**PA2301 – YbaK/aminoacyl-tRNA synthetase-associated domain-containing protein in Pseudomonas aeruginosa [Q9I1H4]**

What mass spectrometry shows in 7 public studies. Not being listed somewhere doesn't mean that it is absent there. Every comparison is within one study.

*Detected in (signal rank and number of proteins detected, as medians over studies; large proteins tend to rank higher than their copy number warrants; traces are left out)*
- cultured cells — rank 1400 of 3300 (6 studies, 1200 to 2600)
- cultured cells (Pseudomonas aeruginosa with Pseudomonas phage WCHPA-P1) — rank 1900 of 3400 (1 study)

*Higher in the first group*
- Pseudomonas aeruginosa PAO1 cells | 10 µM D3 vs DMSO | 1.5-fold (n=4)